Title: Rhodotorula toruloides RHTO_01093 (Mitochondrial import inner membrane translocase subunit TIM8) [M7XET6]

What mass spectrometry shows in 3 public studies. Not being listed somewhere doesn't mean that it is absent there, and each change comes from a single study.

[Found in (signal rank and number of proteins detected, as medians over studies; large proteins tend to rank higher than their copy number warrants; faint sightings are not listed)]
* cultured cells — no. 230 of 2800 (3 studies, 160 to 1400)

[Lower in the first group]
* Rhodotorula toruloides cells grown on xylose in batch bioreactors; 120 h stationary phase vs 48 h exponential phase: 1.8-fold (n=3)
* Rhodotorula toruloides cells grown on xylose in batch bioreactors; 168 h late stationary phase vs 48 h exponential phase: 1.8-fold (n=3)